# ispF, 2-C-methyl-D-erythritol 2,4-cyclodiphosphate synthase, Pseudomonas putida

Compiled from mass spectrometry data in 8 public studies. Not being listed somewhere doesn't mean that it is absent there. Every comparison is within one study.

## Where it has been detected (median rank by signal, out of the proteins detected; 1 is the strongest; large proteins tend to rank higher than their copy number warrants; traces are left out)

- cultured cells; no. 1200 of 2300 (7 studies, 960 to 1700)

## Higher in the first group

- p-coumarate added to D-alanine and L-malate vs D-alanine and L-malate alone [engineered Pseudomonas putida KT2440 strain grown in M9 minimal medium]: 2.3x (n=3)
- isoprenol vs no isoprenol [Pseudomonas putida KT2440 strain HGL0640 cultured in M9 glucose medium]: 1.8x (n=3)
- CRISPRi PP_0368+PP_0751+PP_0812 vs control strain [Pseudomonas putida KT2440 CRISPRi strains engineered for isoprenol production]: 2.7x (n=3)
- CRISPRi PP_0368+PP_0751+PP_0813 vs control strain [Pseudomonas putida KT2440 CRISPRi strains engineered for isoprenol production]: 2.8x (n=3)
- CRISPRi PP_0368+PP_0751+PP_4189 vs control strain [Pseudomonas putida KT2440 CRISPRi strains engineered for isoprenol production]: 2.5x (n=3)
- CRISPRi PP_0368+PP_0812+PP_0814 vs control strain [Pseudomonas putida KT2440 CRISPRi strains engineered for isoprenol production]: 2.6x (n=3); this study has 4 more such comparisons

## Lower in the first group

- L-malate added to D-alanine vs D-alanine alone [engineered Pseudomonas putida KT2440 strain grown in M9 minimal medium]: 2.9x (n=3)
- isoprenol vs no isoprenol [Pseudomonas putida KT2440 strain HGL0638 cultured in M9 glucose medium]: 2.8x (n=3)
- 48 h vs 8 h in deepwell plates [Pseudomonas putida KT2440 engineered strain 2595]: 3.8x (n=3)